## PP_1131 (Outer membrane lipoprotein, putative), Pseudomonas putida [Q88NS3]

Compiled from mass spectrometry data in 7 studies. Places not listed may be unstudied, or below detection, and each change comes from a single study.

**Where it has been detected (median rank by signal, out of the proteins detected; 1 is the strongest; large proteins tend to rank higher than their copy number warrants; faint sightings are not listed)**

- cultured cells; rank 830 of 1800 (7 studies, 400 to 1100)

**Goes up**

- Pseudomonas putida KT2440 wild-type strain cultures; acetate vs glucose as carbon source: 3.6x (n=3)

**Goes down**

- engineered Pseudomonas putida KT2440 strain 2162 cells; gacA deletion vs parent strain: 2.1x (n=4)